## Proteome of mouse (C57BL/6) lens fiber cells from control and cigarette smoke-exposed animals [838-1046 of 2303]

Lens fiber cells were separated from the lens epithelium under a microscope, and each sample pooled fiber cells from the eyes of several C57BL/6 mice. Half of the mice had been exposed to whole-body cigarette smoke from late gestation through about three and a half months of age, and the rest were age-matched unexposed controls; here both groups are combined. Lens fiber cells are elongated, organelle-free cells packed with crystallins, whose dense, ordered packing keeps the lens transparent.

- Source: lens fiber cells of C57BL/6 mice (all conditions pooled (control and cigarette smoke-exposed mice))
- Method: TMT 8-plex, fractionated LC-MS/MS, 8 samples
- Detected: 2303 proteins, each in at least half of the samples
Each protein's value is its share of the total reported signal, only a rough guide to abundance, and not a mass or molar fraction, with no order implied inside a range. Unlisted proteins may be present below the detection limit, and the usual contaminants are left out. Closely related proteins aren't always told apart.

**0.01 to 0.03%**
- 199
- Aak1
- Aamdc
- Aco1
- Aco2
- Acp1
- Adi1
- Aimp2
- Alb
- Alg2
- Ap2a2
- Apex1
- Arf6
- Arpc5l
- Aspscr1
- Atg3
- Atp8a2
- Atxn10
- Bag5
- Bax
- Birc7
- Brox
- Cad
- Casp7
- Cbfb
- Cdc42bpa
- Cdk5
- Chmp2a
- Ckap5
- Clic4
- Coro1b
- Cpne1
- Cpt2
- Crk
- Cryzl1
- Csk
- Csnk2b
- Cstf2
- Ctsd
- Cuta
- Czib
- Dcps
- Dctn4
- Dctn5
- Dctn6
- Ddt
- Ddx39b
- Denr
- Dhx32
- Dip2b
- Dnaja2
- Dnm2
- Dtd1
- Eif2b2
- Eno2
- Epb41l1
- Eri3
- Erich5
- Etfa
- Etfb
- Faf2
- Faim
- Fam107b
- Fh
- Fkbp3
- Fnta
- Gamt
- Gm2663
- Gm3839
- Gnai2
- Gsk3a
- Gstz1
- Guk1
- H1-0
- Hip1
- Hnrnpc
- Hnrnpd
- Hnrnpf
- Hnrnph3
- Hnrnpl
- Hnrnpu
- Hsd17b10
- Idi1
- Igsf5
- Ilf2
- Ipo11
- Ist1
- Jpt2
- Kyat1
- Lcmt1
- Lypla1
- Map2k1
- Metap2
- Mif
- Mpst
- Msra
- Mtmr7
- Mtmr9
- Mydgf
- Mylk
- Naa50
- Nae1
- Naxe
- Nbea
- Ncam1
- Ndufa11
- Ndufb6
- Ndufs7
- Necap2
- Ngfr
- Nhlrc2
- Nmral1
- Npepl1
- Nrd1
- Nudcd2
- Nudt14
- Oat
- Paip1
- Pals2
- Pcyt2
- Pdcd4
- Pdcd5
- Pde4d
- Pelo
- Pfdn2
- Pfdn6
- Pfn2
- Pgp
- Phpt1
- Pip5kl1
- Ppm1a
- Ppm1b
- Ppme1
- Ppp3ca
- Ppp3r1
- Ppp4r1
- Prelid1
- Prelid3b
- Prkaa1
- Prkcd
- Psme2
- Pstpip2
- Ptpru
- Rab1b
- Rab35
- Rab5b
- Rap1gds1
- Rbbp9
- Rexo2
- Ric8a
- Rimoc1
- Rnf14
- Rock2
- Rpl26
- Rpl27a
- Rpl31
- Rpl35
- Rpl35a
- Rpl36
- Rpl36a-ps1
- Rpl38
- Rps15
- Rps20
- Rps23
- Rps26
- Rps27
- Rsu1
- RTRAF
- Ruvbl1
- Saal1
- Sec13
- Sec23a
- Selenbp1
- Sephs1
- Sesn1
- Sfpq
- Slc25a39
- Slc2a1
- Slc3a2
- Snap47
- Sod2
- Tardbp
- Tbc1d17
- Tbc1d7
- Tiprl
- Tmem33
- Tom1
- Tpd52
- Tpd52l2
- Tpm3-rs7
- Trappc3
- Trex1
- Twf1
- Txndc12
- Txnl4a
- Uba3
- Ube2d3
- Ube2h
- Ube2z
- Ubxn1
- Uchl3
- Umps
- Upf1
- Vapa
- Vdac1
- Vps29
- Vps4b
- Wnk1
- Zbtb8os